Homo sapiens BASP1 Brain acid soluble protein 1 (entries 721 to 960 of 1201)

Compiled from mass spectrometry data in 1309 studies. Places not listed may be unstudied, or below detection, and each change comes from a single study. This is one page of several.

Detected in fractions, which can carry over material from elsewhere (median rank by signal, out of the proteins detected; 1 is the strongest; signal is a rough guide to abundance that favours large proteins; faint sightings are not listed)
hippocampus, extracellular vesicles [#72 of 870 (1 study)]
HBEC34-KT cells, culture medium [#180 of 5000 (1 study)]
myoblasts, membranes [#140 of 3000 (1 study)]
neutrophils, neutrophil extracellular traps [#71 of 640 (1 study)]
MDA-MB-231 cells, membranes [#180 of 4300 (1 study)]
caudate nucleus, extracellular vesicles [#82 of 840 (1 study)]
ARPE-19 cells, early endosomes [#150 of 2600 (1 study)]
JEG-3 cells, extracellular vesicles (Homo sapiens with Zika virus) [#120 of 1600 (1 study)]
A549 cells, culture medium [#170 of 2900 (2 studies, 81 to 250)]
frontal cortex, extracellular matrix [#95 of 900 (1 study)]
CD4+ T cells, extracellular vesicles [#100 of 1000 (1 study)]
fetal cortex cerebroids, soluble ECM fraction [#170 of 2800 (1 study)]
MDA-MB-231 cells, cytosol [#220 of 4200 (1 study)]
MOLM-14 cells, extracellular vesicles [#180 of 2800 (1 study)]
ARPE-19 cells, extracellular vesicles [#140 of 1700 (1 study)]
YTS-1 cells, extracellular vesicles [#69 of 410 (1 study)]
MRC-5 cells, extracellular vesicles [#98 of 830 (1 study)]
regulatory T cells, extracellular vesicles [#100 of 840 (1 study)]
HEK293 cells, mitochondria [#200 of 3400 (5 studies, 100 to 430)]
prefrontal cortex, extracellular vesicles [#100 of 820 (1 study)]
blood plasma, depleted of abundant proteins [#98 of 780 (6 studies, 56 to 870)]
virions (Human betaherpesvirus 5 with Homo sapiens) [#180 of 2800 (1 study)]
HAP1 cells, mitochondria [#190 of 2700 (1 study)]
ascites, extracellular vesicles [#140 of 1500 (1 study)]
fibroblasts, organelles [#300 of 6700 (1 study)]
iPSC-derived astrocytes, culture medium [#210 of 3100 (1 study)]
RPE1 cells, DNA-protein cross-links [#170 of 2200 (1 study)]
CD8+ T cells, extracellular vesicles [#90 of 580 (1 study)]
placental mesenchymal stromal cells, extracellular vesicles [#120 of 880 (1 study)]
fibroblasts, organelles (Homo sapiens with Murine respirovirus) [#320 of 6700 (1 study)]
bronchial epithelial cells, mucus [#250 of 4000 (1 study)]
circulating angiogenic cells, culture medium [#130 of 1100 (1 study)]
skin fibroblasts, extracellular vesicles [#90 of 520 (1 study)]
cardiac progenitor cells, extracellular vesicles [#120 of 960 (2 studies, 15 to 230)]
HEK293 cells, culture medium [#200 of 2500 (1 study)]
SK-OV-3 cells, extracellular vesicles [#140 of 1200 (1 study)]
monocyte-derived macrophages, cell surface [#130 of 890 (1 study)]
saliva, extracellular vesicles [#130 of 900 (2 studies, 89 to 170)]
urine, extracellular vesicles [#160 of 1300 (8 studies, middle half 110 to 200)]
dermal fibroblasts, microfibrils [#72 of 270 (1 study)]
HUVEC, extracellular vesicles (Homo sapiens with Zika virus) [#120 of 660 (1 study)]
SK-MEL-147 cells, extracellular vesicles [#100 of 500 (1 study)]
carotid atherosclerotic plaque, extracellular vesicles [#150 of 980 (2 studies, 99 to 190)]
ASC52telo cells, extracellular vesicles [#290 of 3700 (1 study)]
placenta, culture medium [#93 of 360 (1 study)]
HEK293F cells, microsomes [#290 of 3500 (1 study)]
HEK293T cells, extracellular vesicles [#240 of 2300 (4 studies, 84 to 430)]
trophectoderm stem cells, nanovesicles [#230 of 2100 (1 study)]
NCCIT cells, membranes [#300 of 3400 (1 study)]
umbilical vein endothelial cells, mitochondria (Homo sapiens with Acinetobacter baumannii) [#260 of 2600 (1 study)]
fibroblasts, mitochondria [#260 of 2300 (1 study)]
BxPC-3 cells, extracellular vesicles (Homo sapiens with Rattus norvegicus) [#170 of 960 (1 study)]
MCF10A cells, extracellular vesicles [#170 of 1000 (3 studies, 130 to 260)]
umbilical vein endothelial cells, mitochondria [#290 of 2900 (1 study)]
786-O cells, extracellular vesicles [#140 of 690 (1 study)]
LN-308 cells, culture medium [#180 of 1100 (1 study)]
subventricular zone, extracellular matrix [#150 of 700 (1 study)]
pancreatic stellate cells, culture medium [#260 of 2100 (1 study)]
nasal epithelial cells, mucus [#360 of 4000 (1 study)]
blood plasma, perchloric acid-soluble fraction [#150 of 660 (1 study)]
middle frontal gyrus, membranes [#240 of 1700 (1 study)]
H1703 cells, culture medium [#190 of 1100 (1 study)]
HNSCC cell lines, culture medium [#320 of 3000 (1 study)]
BxPC-3 cells, extracellular vesicles [#350 of 3600 (2 studies, 110 to 590)]
U2OS cells, nucleus [#230 of 1600 (1 study)]
brain microvascular endothelial cells, culture medium [#240 of 1700 (1 study)]
amniotic fluid, extracellular vesicles [#350 of 3400 (3 studies, 110 to 810)]
blood vessel organoids, secretome [#140 of 510 (1 study)]
brain microvascular endothelial cells, extracellular vesicles [#290 of 2200 (2 studies, 100 to 470)]
PANC-1 cells, culture medium [#290 of 2200 (2 studies, 190 to 390)]
N/TERT keratinocytes, cell surface [#330 of 2800 (1 study)]
natural killer cells, extracellular vesicles [#170 of 700 (1 study)]
mesenchymal stem cells, culture medium [#200 of 950 (1 study)]
adipose-derived mesenchymal stromal cells, culture medium [#410 of 3700 (2 studies, 110 to 720)]
NCI-H358 tumoroids, extracellular matrix extract [#340 of 2500 (1 study)]
brain, extracellular matrix [#240 of 1200 (1 study)]
hemodialysis filter membrane eluate, eluate [#220 of 1000 (1 study)]
cerebrospinal fluid, bead-enriched fraction [#210 of 880 (1 study)]
monocyte-derived macrophages, culture medium [#210 of 930 (1 study)]
H1650 cells, culture medium [#190 of 730 (1 study)]
HL-60 cells, nucleus [#250 of 1300 (1 study)]
cerebral cortex, microvessels [#550 of 6100 (1 study)]
HS-5 cells, culture medium [#310 of 1900 (1 study)]
Caco-2 cells, membranes [#370 of 2600 (1 study)]
3D bone model, culture medium [#340 of 2300 (1 study)]
fetal cortex cerebroids, insoluble extracellular matrix fraction [#360 of 2500 (1 study)]
adipose-derived stem cells, culture medium [#190 of 700 (1 study)]
substantia nigra, synaptosomes [#240 of 1100 (1 study)]
lung, extracellular vesicles [#310 of 1800 (1 study)]
glioblastoma cells, mitochondria-associated membranes [#650 of 7500 (1 study)]
THP-1 macrophages, culture medium [#240 of 970 (3 studies, 120 to 260)]
cancer-associated myofibroblasts, culture medium [#240 of 1000 (1 study)]
bone marrow, extracellular vesicles [#240 of 950 (1 study)]
SiHa cells, cytoplasm [#360 of 2200 (1 study)]
breast cancer cell lines, culture medium [#300 of 1500 (1 study)]
RL95-2 cells, extracellular vesicles [#300 of 1400 (1 study)]
lung fibroblasts, extracellular matrix [#230 of 850 (1 study)]
adipocytes, mitochondria [#360 of 2000 (1 study)]
keratinocytes, culture medium [#340 of 1600 (1 study)]
cingulate gyrus, sarkosyl-insoluble fraction [#280 of 1100 (1 study)]
P493-6 cells, membranes [#450 of 2700 (1 study)]
DOK cells, migrasomes [#420 of 2300 (1 study)]
NB-EBC1 cells, plasma membrane [#630 of 5000 (1 study)]
foreskin fibroblasts, cytoplasm [#690 of 5900 (1 study)]
iPSC-derived cardiomyocytes, culture medium [#350 of 1500 (1 study)]
bronchoalveolar lavage fluid, depleted of abundant proteins [#370 of 1700 (1 study)]
HEK293 cells, exported nanoparticle-condensate complexes [#460 of 2500 (1 study)]
bone marrow mesenchymal stromal cells, culture medium [#410 of 1900 (1 study)]
breast adipose tissue, extracellular vesicles [#450 of 2300 (1 study)]
HEK293 cells, soluble fraction [#620 of 4200 (1 study)]
HEK293F cells, cytoplasm [#720 of 5700 (1 study)]
glioblastoma cells, culture medium [#460 of 2400 (1 study)]
SHEP21N cells, membranes [#550 of 3200 (1 study)]
BJ fibroblasts, protein aggregates [#380 of 1500 (1 study)]
dental pulp stem cells, culture medium [#470 of 2300 (1 study)]
stem cells from human exfoliated deciduous teeth, culture medium [#470 of 2100 (1 study)]
MDA-MB-231 cells, nucleus [#700 of 4600 (1 study)]
breast fibroblasts, extracellular vesicles [#460 of 1900 (1 study)]
lung, soluble fraction [#510 of 2300 (1 study)]
HAP1 cells, nucleus [#540 of 2400 (1 study)]
PLB-985 cells, extracellular vesicles [#440 of 1500 (1 study)]
metastatic melanoma tissue, extracellular vesicles [#880 of 6000 (1 study)]
rhabdomyosarcoma cells, membranes [#780 of 4500 (1 study)]
induced pluripotent stem cells, culture medium [#460 of 1600 (1 study)]
fibroblasts, culture medium [#500 of 1700 (1 study)]
HEK293F cells, nucleus [#860 of 5100 (1 study)]
MDA-MB-231 cells, culture medium [#610 of 2300 (2 studies, 430 to 800)]
myotubes, culture medium [#640 of 2500 (1 study)]
HPDE cells, culture medium [#570 of 2000 (1 study)]
RPE1 cells, chromatin [#920 of 4600 (1 study)]
foreskin fibroblasts, nucleus [#920 of 4500 (1 study)]
HUVEC, culture medium [#790 of 3100 (1 study)]
PC-3 cells, membranes [#970 of 4600 (1 study)]
iPSC-derived cortical neurons, insoluble fraction [#820 of 3200 (1 study)]
iPSC-derived cardiac fibroblast matrix, decellularized extracellular matrix [#1100 of 5700 (1 study)]
SK-N-BE(2)-C cells, plasma membrane [#1100 of 4900 (1 study)]
pancreatic cancer cell lines, culture medium [#1100 of 4100 (1 study)]
liver, microsomes [#1100 of 3800 (1 study)]
angular gyrus, sarkosyl-insoluble fraction [#1700 of 7500 (1 study)]
fibroblasts, cytosol [#1600 of 6100 (1 study)]
fibroblasts, cytosol (Homo sapiens with Murine respirovirus) [#1600 of 5900 (1 study)]
fibroblasts, nucleus [#1700 of 6600 (1 study)]
fibroblasts, nucleus (Homo sapiens with Murine respirovirus) [#1800 of 6600 (1 study)]

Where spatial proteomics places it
plasma membrane [MRC-5 cells, fibroblasts, HFFF2 cells, HEK293 cells, SGBS preadipocytes, iNeurons, A549 cells]

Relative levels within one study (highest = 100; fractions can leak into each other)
pleura cancer cell lines 100, bone cancer cell lines 95, thyroid cancer cells 84, kidney cancer cell lines 35, down to stomach cancer cell lines 2
hCMEC/D3 cells plasma membrane 100, hCMEC/D3 cells crude membranes 98, HBMEC/ciB cells plasma membrane 30, HBMEC/ciB cells crude membranes 24
BT-549 cells 100, LCC2 cells 50, MCF7 cells 39, HCC1937 cells 26, down to SK-BR-3 cells 7
MDA-MB-157 cells 100, HCC1143 cells 63, HCC38 cells 44, MCF7 cells 38, down to T47D cells 8
BT-549 cells 100, HCC1937 cells 42, MDA-MB-231 cells 32, HCC1599 cells 10, down to HCC2157 cells 7
hepatic stellate cells 100, Kupffer cells 91, liver sinusoidal endothelial cells 23, hepatocytes 1
foreskin fibroblasts 100, embryoid bodies 25, induced pluripotent stem cells 18
induced pluripotent stem cells 100, HT-29 cells 9, RKO cells 1
embryoid bodies 100, foreskin fibroblasts 68, embryonic stem cells 47
Caki-1 cells 100, ECRF24 cells 85, ACHN cells 67, A-498 cells 20, down to Caki-2 cells 10
OCI-AML3 cells 100, Mono-Mac-6 cells 73, MM1 cells 65, PLB-985 cells 65, down to RS4;11 cells 4
RPMI-7951 cells 100, SK-MEL-3 cells 11, SH-4 cells 8, G-361 cells 5, down to SK-MEL-1 cells 1
COG-LL-402h cells 100, COG-LL-356h cells 79, Kasumi-10 cells 69, CCRF-SB cells 65, down to COG-LL-394h cells 2
MDA-MB-231 cells extracellular vesicles 100, MCF7 cells extracellular vesicles 61, ZR-75 cells extracellular vesicles 7, MDA-MB-453 cells extracellular vesicles 1
foreskin fibroblasts 100, embryonic stem cells 46, 2102Ep cells 38
Caco-2 cells membranes 100, SK-BR-3 cells membranes 31, PNT2 cells membranes 17
HFE cells 100
fractions of trophectoderm stem cells: extracellular vesicles 100, whole 25, nanovesicles 24
CAL-33 cells 100, SK-N-AS cells 62, Jurkat cells 2, HEK293T cells 2
vertebra 100, skull 56, pelvis 24
stromal vascular fraction 100, white adipose tissue 37
RPE1 cells 100, HEK293T cells 5, U2OS cells 2, HCT116 cells 1
PH5CH hepatocytes 100, SNU-182 cells 47, HLE cells 43, HLF cells 43, down to HepG2 cells 1
NCI-H2030 cells 100, MCF7 cells 69, LPS141 cells 25, NCI-H1975 cells 23, down to SK-MEL-2 cells 1
MM.1S cells extracellular vesicles 100, U266 cells extracellular vesicles 3
cancer-associated fibroblasts culture medium 100, lung cancer cell lines culture medium 85, colorectal cancer cell lines culture medium 17, pancreatic cancer cell lines culture medium 12
PANC-1 cells 100, SW1990 cells 1
PH5CM-LTb1 cells 100, PH5CH-LTm cells 91, PH5CH cells 68, SNU-182 cells 33, down to HepG2 cells 1
NCI-H1975 cells culture medium 100, NCI-H23 cells culture medium 85, NCI-H1437 cells culture medium 28
NBL-S cells 100, NLF cells 56, SH-SY5Y cells 29
SK-OV-3 cells 100, ES-2 cells 70, KURAMOCHI cells 54, JHOC-5 cells 26, down to NIH:OVCAR-3 cells 4
NOMO-1 cells 100
BT-549 cells 100, MDA-MB-231 cells 28, MCF10A cells 19
fractions of MDA-MB-231 cells: small extracellular vesicles 100, blebbisomes 47, motile vesicles 41, large extracellular vesicles 29

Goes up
6 Gy irradiation (48 h) vs untreated, in PBRM1 knockout cells — human 1BR3-hTERT immortalized fibroblasts — 1.5× (n=2)
SARS-CoV-2 infection (24 h) vs mock — human A549-ACE2 cells — 1.6× (n=4)
doxycycline-induced EWSR1-FLI1 knockdown vs untreated — human A673 Ewing sarcoma cells with doxycycline-inducible EWSR1-FLI1 shRNA — 1.5× (n=3)
term vs second trimester gestation — extracellular vesicles isolated from human amniotic fluid — 2.3× (n=6)
Crohn's disease affected area vs control — ascending colon biopsies from pediatric patients — 4.4× (n=32)
24 h after induction vs uninduced, both DMSO vehicle — chromatin fraction of human BLaER1 cells — 2.2× (n=3)
ML-792 (SUMOi) vs DMSO, 24 h after induction — chromatin fraction of human BLaER1 cells — 2.2× (n=3)
7 days storage vs immediate processing, citrate tube — large extracellular vesicles isolated from blood plasma of healthy adults — 19× (n=3)
active MSC-EV preparations vs platelet lysate EV control — extracellular vesicles from conditioned medium of human bone marrow mesenchymal stromal cells vs extracellular vesicles prepared from unconditioned platelet lysate-supplemented culture medium — 3.3× (n=3)
50 µM morphine (24 h) vs untreated — extracellular vesicles released by primary human brain microvascular endothelial cells grown in culture — 1.9× (n=3)
triple-negative breast tumor vs matched adjacent non-tumor tissue — surgically resected breast tissue from patients with triple-negative breast cancer — 2.1× (n=9)
BT-549 triple-negative breast cancer cells vs non-tumorigenic MCF-10A cells — human BT-549 breast cancer cells vs human MCF-10A breast epithelial cells — 5.3× (n=9)
complicated lesion vs healthy artery — human carotid artery tissue — quantified only in Complicated lesion (n=5)
complicated lesion vs atheromatous plaque — human carotid artery tissue — quantified only in Complicated lesion (n=5)
day 25 vs day 0 of differentiation — human cerebral organoids derived from stem cells — 2.3× (n=4)
day 43 vs day 0 of differentiation — human cerebral organoids derived from stem cells — 5.1× (n=4)
day 70 vs day 0 of differentiation — human cerebral organoids derived from stem cells — 9.9× (n=4)
day 120 vs day 0 of differentiation — human cerebral organoids derived from stem cells — 9.1× (n=4)
24 h after BCR stimulation vs before stimulation — primary chronic lymphocytic leukemia B cells from peripheral blood of patients, cultured ex vivo — 1.7× (n=6)
48 h after BCR stimulation vs before stimulation — primary chronic lymphocytic leukemia B cells from peripheral blood of patients, cultured ex vivo — 2.6× (n=6)
96 h after BCR stimulation vs before stimulation — primary chronic lymphocytic leukemia B cells from peripheral blood of patients, cultured ex vivo — 2.2× (n=6)
1% O2 vs 20% O2 for 7 days — primary human coronary artery endothelial cells cultured for 7 days — 1.7× (n=5)
neurons vs neural progenitor cells — cortical neurons differentiated from human induced pluripotent stem cells vs neural progenitor cells differentiated from human induced pluripotent stem cells — 280× (n=6)
cortical organoids (IDMA medium) vs undifferentiated iPSCs — 10-week cortical organoids differentiated from human induced pluripotent stem cells vs human induced pluripotent stem cells (UCLiOO017-A-1 line) — 9.5× (n=3)
cortical organoids (BrainPhys medium) vs undifferentiated iPSCs — 10-week cortical organoids differentiated from human induced pluripotent stem cells vs human induced pluripotent stem cells (UCLiOO017-A-1 line) — 5.1× (n=3)
Plasmax vs DMEM culture medium — human CRL-1620 brain cancer cells — 1.7× (n=3)
p53 and p62 double knockdown vs control shRNA — cultured human cancer cells carrying mutant p53 R273H — 1.6× (n=2)
17-AAG vs DMSO, in wild-type cells — human cultured cell line — 1.7× (n=3)
17-AAG vs DMSO, in CHIP knockout cells — human cultured cell line — 1.7× (n=3)
STM METTL3 inhibitor vs DMSO — cultured human cells — 2.1× (n=4)
cysteine vs untreated — human cultured cells — 1.8× (n=3)
leader vs follower subpopulation — conditioned medium of human H1299 leader subpopulation cells vs conditioned medium of human H1299 follower subpopulation cells — 3.2× (n=4)
14 days of differentiation (PBS) vs undifferentiated — human neural stem cells differentiated in culture for 14 days vs human neural stem cells in culture — 8× (n=3)
embryoid body differentiation vs undifferentiated stem cells — embryoid bodies differentiated from human HS980 embryonic stem cells vs human HS980 embryonic stem cells — 2.1× (n=3)
Alzheimer's disease (Braak 4-6) vs non-demented controls (Braak 0-3) — frontal cortex tissue homogenates from human donors — 2× (n=30)
HSV-1 infection 48 h vs 0 h — human gingival fibroblasts cultured in vitro — 1.9× (n=3)
HSV-1 infection 72 h vs 0 h — human gingival fibroblasts cultured in vitro — 2.1× (n=3)
5 µM FRB44 vs untreated — patient-derived GNS166 glioma stem cells cultured as adherent neural stem cell cultures — quantified only in FRB44 (n=4)
5 µM FRB56 vs untreated — patient-derived GNS166 glioma stem cells cultured as adherent neural stem cell cultures — quantified only in FRB56 (n=4)
MRPS27 knockout vs wild type — human HEK293 cells — 1.9× (n=4)
COX6B1 knockout vs wild type — human HEK293 cells — 1.6× (n=3)
ATPAF1, ATPAF2 and FMC1 triple knockout vs wild type — mitoplasts from human HEK293 cells — 2.1× (n=2)
chronic heat stress 39 °C for 4 days vs 37 °C, Hsp90β knockout — human HEK293T cells — 2.3× (n=3)
TSPAN2 overexpression vs CD63 overexpression — extracellular vesicles from human HEK-293T cells — 1.6× (n=3)
day 12 of hepatogenic differentiation vs day 0 undifferentiated — human induced pluripotent stem cells undergoing hepatogenic differentiation — 3× (n=4)
day 12 of HC3X differentiation vs day 0 undifferentiated — human induced pluripotent stem cells undergoing hepatogenic differentiation — 2.5× (n=4)
day 20 of HC3X differentiation vs day 0 undifferentiated — human induced pluripotent stem cells undergoing hepatogenic differentiation — 4.2× (n=4)
HNF4A DNA-binding domain deletion vs wild type, at day 9 — hepatic progenitor cells (day 9 of differentiation) derived from human embryonic stem cells — 3.5× (n=4)
venetoclax-azacitidine resistant subline vs parental — human HL-60 acute myeloid leukemia cells — 1.9× (n=4)
sodium butyrate (0.5 mM, 5 days) vs undifferentiated — human HL-60 clone 15 cells — 1.7× (n=4)
sodium butyrate plus IL-5 (5 days) vs undifferentiated — human HL-60 clone 15 cells — 1.5× (n=4)
ulcer edge vs paired non-involved tissue — ileal biopsies from patients with Crohn's disease — 2.5× (n=8)
serum starvation (0.01% FBS, 1 day) vs complete medium — proliferative early-passage human IMR90 lung fibroblasts — 2.3× (n=3)
hydrogen peroxide (2 h, lysed 24 h later) vs untreated — proliferative early-passage human IMR90 lung fibroblasts — 1.9× (n=3)
induced hepatocytes vs iPSCs, both control — induced hepatocytes differentiated from human iPSCs in culture vs human induced pluripotent stem cells — 3.3× (n=5)
Ngn2-induced neurons (18 days) vs hiPSCs — human hiPSC-derived Ngn2-induced neurons vs human hiPSCs — 29× (n=2)
day 1 vs day 0 of neuronal differentiation — H9 human embryonic stem cells differentiating into induced neurons by NGN2 induction — 9.2× (n=2)
day 2 vs day 0 of neuronal differentiation — H9 human embryonic stem cells differentiating into induced neurons by NGN2 induction — 12× (n=2)
day 4 vs day 0 of neuronal differentiation — H9 human embryonic stem cells differentiating into induced neurons by NGN2 induction — 17× (n=2)
day 6 vs day 0 of neuronal differentiation — H9 human embryonic stem cells differentiating into induced neurons by NGN2 induction — 28× (n=2); this study has 3 more such comparisons
9 days of differentiation vs undifferentiated iPSCs — human iPSC-derived NGN2-induced glial-free excitatory neurons (igNeurons) differentiated from iPSCs — 10× (n=3)
day 15 vs day 9 of differentiation — human iPSC-derived NGN2-induced glial-free excitatory neurons (igNeurons) differentiated from iPSCs — 1.5× (n=3)